**Small molecules identified in feces of untreated control mice**

Fecal pellets were collected over several days from control mice that received only drinking water. The extracts were analysed by reverse-phase liquid chromatography with tandem mass spectrometry in positive ion mode. Compounds were named by matching fragmentation spectra to reference libraries, which captures only a small part of what feces contain.

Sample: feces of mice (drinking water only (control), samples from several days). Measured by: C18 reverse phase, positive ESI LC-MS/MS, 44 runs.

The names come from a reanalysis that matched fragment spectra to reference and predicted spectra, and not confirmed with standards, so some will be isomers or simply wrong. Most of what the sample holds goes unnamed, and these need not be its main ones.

| name | runs found in |
| --- | --- |
| 12-Ketolithocholic acid | 22/44 |
| Tryptophan | 11/44 |
| Riboflavin | 8/44 |
| Lumichrome | 7/44 |
| Dicoumaroylspermidine | 6/44 |

12-Ketolithocholic acid is a secondary bile acid produced when gut bacteria modify host bile acids, so it is expected in mouse feces. Riboflavin and its breakdown product lumichrome most likely come from the diet and microbial metabolism. Dicoumaroylspermidine is a plant phenolamide and probably reflects plant material in the chow. The runs include samples taken on several days, likely repeats from the same mice, so they do not represent as many independent animals.